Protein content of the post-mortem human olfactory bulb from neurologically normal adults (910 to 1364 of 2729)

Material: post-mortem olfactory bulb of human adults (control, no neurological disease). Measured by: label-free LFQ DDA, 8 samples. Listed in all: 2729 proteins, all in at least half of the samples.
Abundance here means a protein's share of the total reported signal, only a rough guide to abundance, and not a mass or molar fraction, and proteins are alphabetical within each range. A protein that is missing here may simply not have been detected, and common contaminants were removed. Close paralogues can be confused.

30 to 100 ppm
gene	protein_id	description
AAK1	Q2M2I8	AP2-associated protein kinase 1
ABHD14B	Q96IU4	Putative protein-lysine deacylase ABHD14B
ABI1	Q8IZP0	Abl interactor 1
ACAA1	P09110	3-ketoacyl-CoA thiolase, peroxisomal
ACADM	P11310	Medium-chain specific acyl-CoA dehydrogenase, mitochondrial
ACADSB	P45954	Short/branched chain specific acyl-CoA dehydrogenase, mitochondrial
ACOT13	Q9NPJ3	Acyl-coenzyme A thioesterase 13
ACOT9	Q9Y305	Acyl-coenzyme A thioesterase 9, mitochondrial
ACP1	P24666	Low molecular weight phosphotyrosine protein phosphatase
ACSL6	Q9UKU0	Long-chain-fatty-acid--CoA ligase 6
ACTN2	P35609	Alpha-actinin-2
AGK	Q53H12	Acylglycerol kinase, mitochondrial
AGL	P35573	Glycogen debranching enzyme
AGT	P01019	Angiotensinogen
AIFM1	O95831	Apoptosis-inducing factor 1, mitochondrial
AK2	P54819	Adenylate kinase 2, mitochondrial
ALCAM	Q13740	CD166 antigen
AMPD2	Q01433	AMP deaminase 2
ANP32A	P39687	Acidic leucine-rich nuclear phosphoprotein 32 family member A
AP1G1	O43747	AP-1 complex subunit gamma-1
AP3D1	O14617	AP-3 complex subunit delta-1
APOO	Q9BUR5	MICOS complex subunit MIC26
APPL1	Q9UKG1	DCC-interacting protein 13-alpha
APPL2	Q8NEU8	DCC-interacting protein 13-beta
APRT	P07741	Adenine phosphoribosyltransferase
ARCN1	P48444	Coatomer subunit delta
ARF4	P18085	ADP-ribosylation factor 4
ARHGDIB	P52566	Rho GDP-dissociation inhibitor 2
ARHGEF7	Q14155	Rho guanine nucleotide exchange factor 7
ARPC5L	Q9BPX5	Actin-related protein 2/3 complex subunit 5-like protein
ASMTL	O95671	Probable bifunctional dTTP/UTP pyrophosphatase/methyltransferase protein
ATG7	O95352	Ubiquitin-like modifier-activating enzyme ATG7
ATL1	Q8WXF7	Atlastin-1
ATP5MF	P56134	ATP synthase F(0) complex subunit f, mitochondrial
ATP6AP1	Q15904	V-type proton ATPase subunit S1
ATP6V1F	Q16864	V-type proton ATPase subunit F
ATP6V1G1	O75348	V-type proton ATPase subunit G 1
BAIAP2	Q9UQB8	BAR/IMD domain-containing adapter protein 2
BBOX1	O75936	Gamma-butyrobetaine dioxygenase
BCAT1	P54687	Branched-chain-amino-acid aminotransferase, cytosolic
BCKDHA	P12694	2-oxoisovalerate dehydrogenase subunit alpha, mitochondrial
BDH1	Q02338	D-beta-hydroxybutyrate dehydrogenase, mitochondrial
BPNT1	O95861	3'(2'),5'-bisphosphate nucleotidase 1
BSG	P35613	Basigin
BSN	Q9UPA5	Protein bassoon
C11orf54	Q9H0W9	Ester hydrolase C11orf54
CAB39	Q9Y376	Calcium-binding protein 39
CADM4	Q8NFZ8	Cell adhesion molecule 4
CALD1	Q05682	Caldesmon
CAMK1	Q14012	Calcium/calmodulin-dependent protein kinase type 1
CARS1	P49589	Cysteine--tRNA ligase, cytoplasmic
CASK	O14936	Peripheral plasma membrane protein CASK
CASKIN1	Q8WXD9	Caskin-1
CCAR2	Q8N163	Cell cycle and apoptosis regulator protein 2
CD200	P41217	OX-2 membrane glycoprotein
CD38	P28907	ADP-ribosyl cyclase/cyclic ADP-ribose hydrolase 1
CDC37	Q16543	Hsp90 co-chaperone Cdc37
CDC42BPB	Q9Y5S2	Serine/threonine-protein kinase MRCK beta
CELF2	O95319	CUGBP Elav-like family member 2
CHCHD3	Q9NX63	MICOS complex subunit MIC19
CHCHD6	Q9BRQ6	MICOS complex subunit MIC25
CHDH	Q8NE62	Choline dehydrogenase, mitochondrial
CIRBP	Q14011	Cold-inducible RNA-binding protein
CKAP5	Q14008	Cytoskeleton-associated protein 5
CLASP2	A0A0U1RQI6	Cytoplasmic linker associated protein 2
CLDN11	O75508	Claudin-11
CMAS	Q8NFW8	N-acylneuraminate cytidylyltransferase
COASY	Q13057	Bifunctional coenzyme A synthase
COL14A1	Q05707	Collagen alpha-1(XIV) chain
COL18A1	P39060	Collagen alpha-1(XVIII) chain
COL4A1	P02462	Collagen alpha-1(IV) chain
COL4A2	P08572	Collagen alpha-2(IV) chain
COMT	P21964	Catechol O-methyltransferase
COPB1	P53618	Coatomer subunit beta
COPB2	P35606	Coatomer subunit beta'
COPG1	Q9Y678	Coatomer subunit gamma-1
COPS3	Q9UNS2	COP9 signalosome complex subunit 3
COPS5	Q92905	COP9 signalosome complex subunit 5
COPS7A	Q9UBW8	COP9 signalosome complex subunit 7a
COPS8	Q99627	COP9 signalosome complex subunit 8
CORO1C	Q9ULV4	Coronin-1C
CPE	P16870	Carboxypeptidase E
CPSF7	Q8N684	Cleavage and polyadenylation specificity factor subunit 7
CPT2	P23786	Carnitine O-palmitoyltransferase 2, mitochondrial
CRAT	P43155	Carnitine O-acetyltransferase
CRK	P46108	Adapter molecule crk
CRKL	P46109	Crk-like protein
CSDE1	O75534	Cold shock domain-containing protein E1
CSNK2B	P67870	Casein kinase II subunit beta
CTNND1	O60716	Catenin delta-1
CTSB	P07858	Cathepsin B
CTTN	Q14247	Src substrate cortactin
CUL3	Q13618	Cullin-3
CUTA	O60888	Protein CutA
CYB5B	O43169	Cytochrome b5 type B
CYRIA	Q9H0Q0	CYFIP-related Rac1 interactor A
CZIB	Q9NWV4	CXXC motif containing zinc binding protein
DAG1	Q14118	Dystroglycan 1
DBT	P11182	Lipoamide acyltransferase component of branched-chain alpha-keto acid dehydrogenase complex, mitochondrial
DDX5	P17844	Probable ATP-dependent RNA helicase DDX5
DDX6	P26196	Probable ATP-dependent RNA helicase DDX6
DLG1	Q12959	Disks large homolog 1
DLG2	Q15700	Disks large homolog 2
DMTN	Q08495	Dematin
DMXL2	Q8TDJ6	DmX-like protein 2
DNAJA1	P31689	DnaJ homolog subfamily A member 1
DNAJB2	P25686	DnaJ homolog subfamily B member 2
DNAJC6	O75061	Auxilin
DNPEP	Q9ULA0	Aspartyl aminopeptidase
DNPH1	O43598	5-hydroxymethyl-dUMP N-hydrolase
DPP3	Q9NY33	Dipeptidyl peptidase 3
DPP7	Q9UHL4	Dipeptidyl peptidase 2
DUSP3	P51452	Dual specificity protein phosphatase 3
DYNC1I1	O14576	Cytoplasmic dynein 1 intermediate chain 1
ECHDC1	Q9NTX5	Ethylmalonyl-CoA decarboxylase
ECI1	P42126	Enoyl-CoA delta isomerase 1, mitochondrial
ECI2	O75521	Enoyl-CoA delta isomerase 2
EEA1	Q15075	Early endosome antigen 1
EFTUD2	Q15029	116 kDa U5 small nuclear ribonucleoprotein component
EHD1	Q9H4M9	EH domain-containing protein 1
EIF2S1	P05198	Eukaryotic translation initiation factor 2 subunit 1
EIF2S3/EIF2S3B	P41091	Eukaryotic translation initiation factor 2 subunit 3
EIF3A	Q14152	Eukaryotic translation initiation factor 3 subunit A
EIF3B	P55884	Eukaryotic translation initiation factor 3 subunit B
EIF3I	Q13347	Eukaryotic translation initiation factor 3 subunit I
EIF4A1	P60842	Eukaryotic initiation factor 4A-I
EIF4A3	P38919	Eukaryotic initiation factor 4A-III
EIF4G1	Q04637	Eukaryotic translation initiation factor 4 gamma 1
EIF5	P55010	Eukaryotic translation initiation factor 5
ELAVL1	Q15717	ELAV-like protein 1
ELOB	Q15370	Elongin-B
ENPP6	Q6UWR7	Glycerophosphocholine cholinephosphodiesterase ENPP6
ENTPD2	Q9Y5L3	Ectonucleoside triphosphate diphosphohydrolase 2
EPHX2	P34913	Bifunctional epoxide hydrolase 2
EPN1	Q9Y6I3	Epsin-1
EPS15L1	Q9UBC2	Epidermal growth factor receptor substrate 15-like 1
ERO1A	Q96HE7	ERO1-like protein alpha
ERP29	P30040	Endoplasmic reticulum resident protein 29
ESYT1	Q9BSJ8	Extended synaptotagmin-1
FAH	P16930	Fumarylacetoacetase
FAHD2A	Q96GK7	Oxaloacetate tautomerase FAHD2A, mitochondrial
FAM98B	Q52LJ0	Protein FAM98B
FKBP1A	P62942	Peptidyl-prolyl cis-trans isomerase FKBP1A
FKBP3	Q00688	Peptidyl-prolyl cis-trans isomerase FKBP3
FLOT2	Q14254	Flotillin-2
FN3K	Q9H479	Fructosamine-3-kinase
FN3KRP	Q9HA64	Ketosamine-3-kinase
FNTA	P49354	Protein farnesyltransferase/geranylgeranyltransferase type-1 subunit alpha
FUBP1	Q96AE4	Far upstream element-binding protein 1
FUS	P35637	RNA-binding protein FUS
G3BP2	Q9UN86	Ras GTPase-activating protein-binding protein 2
GABARAPL2	P60520	Gamma-aminobutyric acid receptor-associated protein-like 2
GALK1	P51570	Galactokinase
GART	P22102	Trifunctional purine biosynthetic protein adenosine-3
GCLC	P48506	Glutamate--cysteine ligase catalytic subunit
GGCT	O75223	Gamma-glutamylcyclotransferase
GIT1	A0A0C4DGN6	GIT ArfGAP 1
GLTP	Q9NZD2	Glycolipid transfer protein
GNB5	O14775	Guanine nucleotide-binding protein subunit beta-5
GNL1	P36915	Guanine nucleotide-binding protein-like 1
GPD1	P21695	Glycerol-3-phosphate dehydrogenase [NAD(+)], cytoplasmic
GPD1L	Q8N335	Glycerol-3-phosphate dehydrogenase 1-like protein
GPRIN1	Q7Z2K8	G protein-regulated inducer of neurite outgrowth 1
GPS1	Q13098	COP9 signalosome complex subunit 1
GPT	P24298	Alanine aminotransferase 1
GSPT1	P15170	Eukaryotic peptide chain release factor GTP-binding subunit ERF3A
GSTT2B/GSTT2	P0CG30	Glutathione S-transferase theta-2B
GTF2I	P78347	General transcription factor II-I
GYG1	P46976	Glycogenin-1
GYS1	P13807	Glycogen [starch] synthase, muscle
H3-3A/H3C15/H3-4/…	P84243	Histone H3.3
HACD3	Q9P035	Very-long-chain (3R)-3-hydroxyacyl-CoA dehydratase 3
HARS1	P12081	Histidine--tRNA ligase, cytoplasmic
HDGF	P51858	Hepatoma-derived growth factor
HDGFL3	Q9Y3E1	Hepatoma-derived growth factor-related protein 3
HGS	O14964	Hepatocyte growth factor-regulated tyrosine kinase substrate
HIBADH	P31937	3-hydroxyisobutyrate dehydrogenase, mitochondrial
HINT2	Q9BX68	Adenosine 5'-monophosphoramidase HINT2
HLA-A	P04439	HLA class I histocompatibility antigen, A alpha chain
HNMT	P50135	Histamine N-methyltransferase
HNRNPAB	Q99729	Heterogeneous nuclear ribonucleoprotein A/B
HPX	P02790	Hemopexin
HSPB6	O14558	Heat shock protein beta-6
IARS2	Q9NSE4	Isoleucine--tRNA ligase, mitochondrial
IFIT3	O14879	Interferon-induced protein with tetratricopeptide repeats 3
IGHG2	P01859	Immunoglobulin heavy constant gamma 2
ILK	Q13418	Scaffold protein ILK
IMPDH2	P12268	Inosine-5'-monophosphate dehydrogenase 2
INPP1	P49441	Inositol polyphosphate 1-phosphatase
INPP4A	Q96PE3	Inositol polyphosphate-4-phosphatase type I A
IQGAP1	P46940	Ras GTPase-activating-like protein IQGAP1
IRGQ	Q8WZA9	Immunity-related GTPase family Q protein
ISOC1	Q96CN7	Isochorismatase domain-containing protein 1
ISOC2	Q96AB3	Isochorismatase domain-containing protein 2
IST1	P53990	IST1 homolog
ISYNA1	Q9NPH2	Inositol-3-phosphate synthase 1
ITGA6	P23229	Integrin alpha-6
ITGAV	P06756	Integrin alpha-V
KHDRBS1	Q07666	KH domain-containing, RNA-binding, signal transduction-associated protein 1
KIAA0513	O60268	Uncharacterized protein KIAA0513
KIF1A	Q12756	Kinesin-like protein KIF1A
KIF21A	A0A1B0GV47	Kinesin-like protein KIF21A
KIF2A	O00139	Kinesin-like protein KIF2A
KPNA3	O00505	Importin subunit alpha-4
KPNA4	O00629	Importin subunit alpha-3
KPNA6	O60684	Importin subunit alpha-7
LAMA5	O15230	Laminin subunit alpha-5
LAMP1	P11279	Lysosome-associated membrane glycoprotein 1
LETM1	O95202	Mitochondrial proton/calcium exchanger protein
LGALSL	Q3ZCW2	Galectin-related protein
LYPLAL1	Q5VWZ2	Lysophospholipase-like protein 1
LZTFL1	Q9NQ48	Leucine zipper transcription factor-like protein 1
MAG	P20916	Myelin-associated glycoprotein
MAP1S	Q66K74	Microtubule-associated protein 1S
MAP2K4	P45985	Dual specificity mitogen-activated protein kinase kinase 4
MAPK8IP3	Q9UPT6	C-Jun-amino-terminal kinase-interacting protein 3
MARS1	P56192	Methionine--tRNA ligase, cytoplasmic
MAT2B	Q9NZL9	Methionine adenosyltransferase 2 subunit beta
MCCC1	Q96RQ3	Methylcrotonoyl-CoA carboxylase subunit alpha, mitochondrial
ME2	P23368	NAD-dependent malic enzyme, mitochondrial
MGLL	Q99685	Monoglyceride lipase
MGST3	O14880	Glutathione S-transferase 3, mitochondrial
MMUT	P22033	Methylmalonyl-CoA mutase, mitochondrial
MPST	P25325	3-mercaptopyruvate sulfurtransferase
MSI2	Q96DH6	RNA-binding protein Musashi homolog 2
MTAP	Q13126	S-methyl-5'-thioadenosine phosphorylase
MTPN	P58546	Myotrophin
MTX2	O75431	Metaxin-2
MX1	P20591	Interferon-induced GTP-binding protein Mx1
MYH11	P35749	Myosin-11
MYL12A/MYL12B	P19105	Myosin regulatory light chain 12A
MYLK	Q15746	Myosin light chain kinase, smooth muscle
MYO18A	Q92614	Unconventional myosin-XVIIIa
MYO6	Q9UM54	Unconventional myosin-VI
NAE1	Q13564	NEDD8-activating enzyme E1 regulatory subunit
NANS	Q9NR45	N-acetylneuraminate-9-phosphate synthase
NCAM2	O15394	Neural cell adhesion molecule 2
NDRG3	Q9UGV2	Protein NDRG3
NDUFA11	Q86Y39	NADH dehydrogenase [ubiquinone] 1 alpha subcomplex subunit 11
NDUFA12	Q9UI09	NADH dehydrogenase [ubiquinone] 1 alpha subcomplex subunit 12
NDUFA6	P56556	NADH dehydrogenase [ubiquinone] 1 alpha subcomplex subunit 6
NDUFA7	O95182	NADH dehydrogenase [ubiquinone] 1 alpha subcomplex subunit 7
NDUFA9	Q16795	NADH dehydrogenase [ubiquinone] 1 alpha subcomplex subunit 9, mitochondrial
NDUFB9	Q9Y6M9	NADH dehydrogenase [ubiquinone] 1 beta subcomplex subunit 9
NDUFS4	O43181	NADH dehydrogenase [ubiquinone] iron-sulfur protein 4, mitochondrial
NDUFS5	O43920	NADH dehydrogenase [ubiquinone] iron-sulfur protein 5
NDUFS6	O75380	NADH dehydrogenase [ubiquinone] iron-sulfur protein 6, mitochondrial
NDUFS8	O00217	NADH dehydrogenase [ubiquinone] iron-sulfur protein 8, mitochondrial
NEBL	O76041	Nebulette
NEGR1	Q7Z3B1	Neuronal growth regulator 1
NES	P48681	Nestin
NID2	Q14112	Nidogen-2
NIT1	Q86X76	Deaminated glutathione amidase
NOS1	P29475	Nitric oxide synthase 1
NOVA2	Q9UNW9	RNA-binding protein Nova-2
NPM2	Q86SE8	Nucleoplasmin-2
NQO1	P15559	NAD(P)H dehydrogenase [quinone] 1
NRXN3	Q9Y4C0	Neurexin-3
NT5C	Q8TCD5	5'(3')-deoxyribonucleotidase, cytosolic type
NT5C2	P49902	Cytosolic purine 5'-nucleotidase
NUDC	Q9Y266	Nuclear migration protein nudC
NUDT21	O43809	Cleavage and polyadenylation specificity factor subunit 5
NUDT3	O95989	Diphosphoinositol polyphosphate phosphohydrolase 1
NUDT4	Q9NZJ9	Diphosphoinositol polyphosphate phosphohydrolase 2
NUDT5	Q9UKK9	ADP-sugar pyrophosphatase
NUMA1	Q14980	Nuclear mitotic apparatus protein 1
NUTF2	P61970	Nuclear transport factor 2
OAT	P04181	Ornithine aminotransferase, mitochondrial
OGA	O60502	Protein O-GlcNAcase
OGDHL	Q9ULD0	2-oxoglutarate dehydrogenase-like, mitochondrial
OGN	P20774	Mimecan
OGT	O15294	UDP-N-acetylglucosamine--peptide N-acetylglucosaminyltransferase 110 kDa subunit
OMG	P23515	Oligodendrocyte-myelin glycoprotein
OPCML	Q14982	Opioid-binding protein/cell adhesion molecule
PACSIN2	Q9UNF0	Protein kinase C and casein kinase substrate in neurons protein 2
PAK2	Q13177	Serine/threonine-protein kinase PAK 2
PALS2	Q9NZW5	Protein PALS2
PARP1	P09874	Poly [ADP-ribose] polymerase 1
PCBP3	P57721	Poly(rC)-binding protein 3
PCCA	P05165	Propionyl-CoA carboxylase alpha chain, mitochondrial
PCCB	P05166	Propionyl-CoA carboxylase beta chain, mitochondrial
PCYT2	Q99447	Ethanolamine-phosphate cytidylyltransferase
PDHX	O00330	Pyruvate dehydrogenase protein X component, mitochondrial
PDIA4	P13667	Protein disulfide-isomerase A4
PDLIM5	Q96HC4	PDZ and LIM domain protein 5
PFDN2	Q9UHV9	Prefoldin subunit 2
PHF24	Q9UPV7	PHD finger protein 24
PHYHD1	Q5SRE7	Phytanoyl-CoA dioxygenase domain-containing protein 1
PICALM	Q13492	Phosphatidylinositol-binding clathrin assembly protein
PIP4K2A	P48426	Phosphatidylinositol 5-phosphate 4-kinase type-2 alpha
PIP4K2B	P78356	Phosphatidylinositol 5-phosphate 4-kinase type-2 beta
PIP5K1C	O60331	Phosphatidylinositol 4-phosphate 5-kinase type-1 gamma
PKHD1L1	Q86WI1	Fibrocystin-L
PLCXD3	Q63HM9	PI-PLC X domain-containing protein 3
PLPBP	O94903	Pyridoxal phosphate homeostasis protein
PLS3	P13797	Plastin-3
PLXNB1	O43157	Plexin-B1
PLXNB2	O15031	Plexin-B2
PMVK	Q15126	Phosphomevalonate kinase
PPA2	Q9H2U2	Inorganic pyrophosphatase 2, mitochondrial
PPM1H	Q9ULR3	Protein phosphatase 1H
PPME1	Q9Y570	Protein phosphatase methylesterase 1
PPP1CA	P62136	Serine/threonine-protein phosphatase PP1-alpha catalytic subunit
PPP3CB	P16298	Serine/threonine-protein phosphatase 2B catalytic subunit beta isoform
PPP3R1	P63098	Calcineurin subunit B type 1
PPP5C	P53041	Serine/threonine-protein phosphatase 5
PREPL	Q4J6C6	Prolyl endopeptidase-like
PRKCG	P05129	Protein kinase C gamma type
PRMT5	O14744	Protein arginine N-methyltransferase 5
PRPF19	Q9UMS4	Pre-mRNA-processing factor 19
PRPSAP2	O60256	Phosphoribosyl pyrophosphate synthase-associated protein 2
PRXL2A	Q9BRX8	Peroxiredoxin-like 2A
PSD3	B4DKF8	Pleckstrin and Sec7 domain containing 3
PSIP1	O75475	PC4 and SFRS1-interacting protein
PSMA3	P25788	Proteasome subunit alpha type-3
PSMB2	P49721	Proteasome subunit beta type-2
PSMB4	P28070	Proteasome subunit beta type-4
PSMB5	P28074	Proteasome subunit beta type-5
PSMB6	P28072	Proteasome subunit beta type-6
PSMC6	P62333	26S proteasome regulatory subunit 10B
PSMD12	O00232	26S proteasome non-ATPase regulatory subunit 12
PSMD5	Q16401	26S proteasome non-ATPase regulatory subunit 5
PSMD6	Q15008	26S proteasome non-ATPase regulatory subunit 6
PSMD7	P51665	26S proteasome non-ATPase regulatory subunit 7
PSMF1	Q92530	Proteasome inhibitor PI31 subunit
PSPC1	Q8WXF1	Paraspeckle component 1
PTBP2	Q9UKA9	Polypyrimidine tract-binding protein 2
PTGES2	Q9H7Z7	Prostaglandin E synthase 2
PTGR2	Q8N8N7	Prostaglandin reductase 2
PTPRD	P23468	Receptor-type tyrosine-protein phosphatase delta
PURB	Q96QR8	Transcriptional regulator protein Pur-beta
QARS1	P47897	Glutamine--tRNA ligase
QKI	Q96PU8	KH domain-containing RNA-binding protein QKI
QPRT	Q15274	Nicotinate-nucleotide pyrophosphorylase [carboxylating]
RAB18	Q9NP72	Ras-related protein Rab-18
RAB21	Q9UL25	Ras-related protein Rab-21
RAB3B	P20337	Ras-related protein Rab-3B
RAB3C	Q96E17	Ras-related protein Rab-3C
RAB3GAP1	Q15042	Rab3 GTPase-activating protein catalytic subunit
RAB6B	Q9NRW1	Ras-related protein Rab-6B
RABGGTA	Q92696	Geranylgeranyl transferase type-2 subunit alpha
RAD23A	P54725	UV excision repair protein RAD23 homolog A
RALA	P11233	Ras-related protein Ral-A
RALB	P11234	Ras-related protein Ral-B
RANBP1	P43487	Ran-specific GTPase-activating protein
RAP1GAP	P47736	Rap1 GTPase-activating protein 1
RAP2B	P61225	Ras-related protein Rap-2b
RARS1	P54136	Arginine--tRNA ligase, cytoplasmic
RBBP4	Q09028	Histone-binding protein RBBP4
RCN1	Q15293	Reticulocalbin-1
REEP5	Q00765	Receptor expression-enhancing protein 5
RGS7	P49802	Regulator of G-protein signaling 7
RNPEP	Q9H4A4	Aminopeptidase B
RO60	P10155	RNA-binding protein RO60
RPLP1	P05386	Large ribosomal subunit protein P1
RPLP2	P05387	Large ribosomal subunit protein P2
RPS6KA2	Q15349	Ribosomal protein S6 kinase alpha-2
RPS7	P62081	Small ribosomal subunit protein eS7
RTRAF	Q9Y224	RNA transcription, translation and transport factor protein
SAMHD1	Q9Y3Z3	Deoxynucleoside triphosphate triphosphohydrolase SAMHD1
SAMM50	Q9Y512	Sorting and assembly machinery component 50 homolog
SCCPDH	Q8NBX0	Saccharopine dehydrogenase-like oxidoreductase
SCIN	Q9Y6U3	Scinderin
SCP2	P22307	Sterol carrier protein 2
SDR39U1	Q9NRG7	Epimerase family protein SDR39U1
SEC13	P55735	Protein SEC13 homolog
SEC23A	Q15436	Protein transport protein Sec23A
SEPTIN10	Q9P0V9	Septin-10
SERPINA3	P01011	Alpha-1-antichymotrypsin
SERPINB9	P50453	Serpin B9
SF3B3	Q15393	Splicing factor 3B subunit 3
SFXN5	Q8TD22	Sideroflexin-5
SGIP1	Q9BQI5	SH3-containing GRB2-like protein 3-interacting protein 1
SGTA	O43765	Small glutamine-rich tetratricopeptide repeat-containing protein alpha
SH3BGRL3	Q9H299	SH3 domain-binding glutamic acid-rich-like protein 3
SH3GLB1	Q9Y371	Endophilin-B1
SLC25A13	Q9UJS0	Electrogenic aspartate/glutamate antiporter SLC25A13, mitochondrial
SLC44A1	Q8WWI5	Choline transporter-like protein 1
SMS	P52788	Spermine synthase
SNTB1	Q13884	Beta-1-syntrophin
SNX1	Q13596	Sorting nexin-1
SNX2	O60749	Sorting nexin-2
SNX27	Q96L92	Sorting nexin-27
SNX3	O60493	Sorting nexin-3
SNX5	Q9Y5X3	Sorting nexin-5
SRM	P19623	Spermidine synthase
SRR	Q9GZT4	Serine racemase
SRSF3	P84103	Serine/arginine-rich splicing factor 3
STAT3	P40763	Signal transducer and activator of transcription 3
STK39	Q9UEW8	STE20/SPS1-related proline-alanine-rich protein kinase
STOML2	Q9UJZ1	Stomatin-like protein 2, mitochondrial
STX12	Q86Y82	Syntaxin-12
STX7	O15400	Syntaxin-7
STXBP3	O00186	Syntaxin-binding protein 3
STXBP6	Q8NFX7	Syntaxin-binding protein 6
SUCLG2	Q96I99	Succinate--CoA ligase [GDP-forming] subunit beta, mitochondrial
SULT4A1	Q9BR01	Sulfotransferase 4A1
SV2A	Q7L0J3	Synaptic vesicle glycoprotein 2A
SYNCRIP	O60506	Heterogeneous nuclear ribonucleoprotein Q
SYNGAP1	Q96PV0	Ras/Rap GTPase-activating protein SynGAP
SYNGR1	O43759	Synaptogyrin-1
TARDBP	Q13148	TAR DNA-binding protein 43
TARS1	P26639	Threonine--tRNA ligase 1, cytoplasmic
TBC1D24	Q9ULP9	TBC1 domain family member 24
TBCA	O75347	Tubulin-specific chaperone A
TBCD	Q9BTW9	Tubulin-specific chaperone D
TFG	Q92734	Protein TFG
TGM2	P21980	Protein-glutamine gamma-glutamyltransferase 2
TJP1	Q07157	Tight junction protein 1
TKFC	Q3LXA3	Triokinase/FMN cyclase
TMOD1	P28289	Tropomodulin-1
TMT1A	Q9H8H3	Thiol S-methyltransferase TMT1A
TNPO1	Q92973	Transportin-1
TNPO2	O14787	Transportin-2
TOLLIP	Q9H0E2	Toll-interacting protein
TOM1	O60784	Target of Myb1 membrane trafficking protein
TPD52	P55327	Tumor protein D52
TPD52L2	O43399	Tumor protein D54
TRIM28	Q13263	Transcription intermediary factor 1-beta
TSNAX	Q99598	Translin-associated protein X
TTLL12	Q14166	Tubulin--tyrosine ligase-like protein 12
TTR	P02766	Transthyretin
TTYH1	Q9H313	Protein tweety homolog 1
TWF2	Q6IBS0	Twinfilin-2
U2AF2	P26368	Splicing factor U2AF 65 kDa subunit
UBA2	Q9UBT2	SUMO-activating enzyme subunit 2
UBA3	Q8TBC4	NEDD8-activating enzyme E1 catalytic subunit
UBA6	A0AVT1	Ubiquitin-like modifier-activating enzyme 6
UBE2D2/UBE2D3	P62837	Ubiquitin-conjugating enzyme E2 D2
UBE2M	P61081	NEDD8-conjugating enzyme Ubc12
UBE2O	Q9C0C9	(E3-independent) E2 ubiquitin-conjugating enzyme
UBQLN2	Q9UHD9	Ubiquilin-2
UBXN6	Q9BZV1	UBX domain-containing protein 6
UCHL3	P15374	Ubiquitin carboxyl-terminal hydrolase isozyme L3
UFL1	O94874	E3 UFM1-protein ligase 1
UPF1	Q92900	Regulator of nonsense transcripts 1
USO1	O60763	General vesicular transport factor p115
USP11	P51784	Ubiquitin carboxyl-terminal hydrolase 11
USP7	Q93009	Ubiquitin carboxyl-terminal hydrolase 7
UTRN	P46939	Utrophin
VAPB	O95292	Vesicle-associated membrane protein-associated protein B/C
VARS1	P26640	Valine--tRNA ligase
VBP1	P61758	Prefoldin subunit 3
VPS11	Q9H270	Vacuolar protein sorting-associated protein 11 homolog
VPS26B	Q4G0F5	Vacuolar protein sorting-associated protein 26B
VTA1	Q9NP79	Vacuolar protein sorting-associated protein VTA1 homolog
WASF3	Q9UPY6	Actin-binding protein WASF3
WBP2	Q969T9	WW domain-binding protein 2
WDR37	Q9Y2I8	WD repeat-containing protein 37
WDR44	Q5JSH3	WD repeat-containing protein 44
WDR47	O94967	WD repeat-containing protein 47
WDR7	Q9Y4E6	WD repeat-containing protein 7
XPO7	Q9UIA9	Exportin-7
XPOT	O43592	Exportin-T
YES1	P07947	Tyrosine-protein kinase Yes